## Drosophila melanogaster Muc26B – Mucin 26B

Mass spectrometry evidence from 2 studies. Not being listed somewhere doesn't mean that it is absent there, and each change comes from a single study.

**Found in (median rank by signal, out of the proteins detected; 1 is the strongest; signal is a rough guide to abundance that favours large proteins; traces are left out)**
midgut  #1100 of 2400 (1 study)

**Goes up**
POLγ exonuclease-deficient mtDNA mutator vs tamas wild-type control [whole third instar Drosophila melanogaster larvae]: 2.8-fold (n=4)

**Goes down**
heterozygous dilp1 mutation vs mtDNA mutator alone [whole third instar Drosophila melanogaster larvae]: 2-fold (n=4)
0 h RPF vs -4 h RPF [midguts of w1118 Drosophila melanogaster animals]: 3-fold (n=4)